**pyrD, Dihydroorotate dehydrogenase (quinone), Pseudomonas aeruginosa**

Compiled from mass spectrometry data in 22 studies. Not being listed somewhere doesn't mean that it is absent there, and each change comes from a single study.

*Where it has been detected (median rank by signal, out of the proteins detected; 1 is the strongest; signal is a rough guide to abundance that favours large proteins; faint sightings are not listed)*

cultured cells (Pseudomonas aeruginosa with Pseudomonas phage WCHPA-P1): no. 490 of 3400 (1 study)
cultured cells (Pseudomonas aeruginosa with Pseudomonas phage phiKZ): no. 610 of 3000 (2 studies, 560 to 650)
cultured cells: no. 880 of 2700 (18 studies, middle half 720 to 1200)
intracellular in epithelial cells (Pseudomonas aeruginosa with Homo sapiens): no. 1400 of 4200 (1 study)
pellicle biofilm: no. 1200 of 1800 (1 study)

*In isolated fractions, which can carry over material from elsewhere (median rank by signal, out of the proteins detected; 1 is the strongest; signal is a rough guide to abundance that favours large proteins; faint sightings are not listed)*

cultured cells, membranes: no. 440 of 3600 (1 study)

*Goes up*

carbenicillin (4 h) vs untreated 4 h control — Pseudomonas aeruginosa clinical isolate LESB58 grown in cation-adjusted Mueller-Hinton broth — 2.1x (n=4)
oxaborole-resistant mutant 7 vs wild type — Pseudomonas aeruginosa cultured in LB medium to early stationary phase — 1.6x (n=4)
oxaborole-resistant mutant 11 vs wild type — Pseudomonas aeruginosa cultured in LB medium to early stationary phase — 1.6x (n=4)

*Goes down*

6 h vs 1 h of growth — Pseudomonas aeruginosa PA14 liquid cultures — 1.7x (n=4)